## Uncharacterized protein (TCDM_07694), Trypanosoma cruzi

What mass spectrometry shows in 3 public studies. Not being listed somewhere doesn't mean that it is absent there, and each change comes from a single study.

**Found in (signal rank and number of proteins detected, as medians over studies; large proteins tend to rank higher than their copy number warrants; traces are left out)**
* cultured cells: rank 570 of 3200 (3 studies, 510 to 1300)
* cultured cells (Trypanosoma cruzi with Rattus norvegicus): rank 730 of 3100 (1 study)
* cultured cells: rank 870 of 1900 (1 study)

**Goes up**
* metacyclic trypomastigotes vs epimastigotes [Trypanosoma cruzi Sylvio X10 metacyclic trypomastigotes purified from culture vs Trypanosoma cruzi Sylvio X10 epimastigotes from axenic culture]: 2.8-fold (n=4)
* amastigotes vs epimastigotes [Trypanosoma cruzi Sylvio X10 amastigotes purified from infected H9-C2 cardiomyocyte cultures vs Trypanosoma cruzi Sylvio X10 epimastigotes from axenic culture]: 2.2-fold (n=4)
* cell-derived trypomastigotes vs epimastigotes [Trypanosoma cruzi Sylvio X10 cell culture-derived trypomastigotes from infected H9-C2 cardiomyocyte cultures vs Trypanosoma cruzi Sylvio X10 epimastigotes from axenic culture]: 2.2-fold (n=4)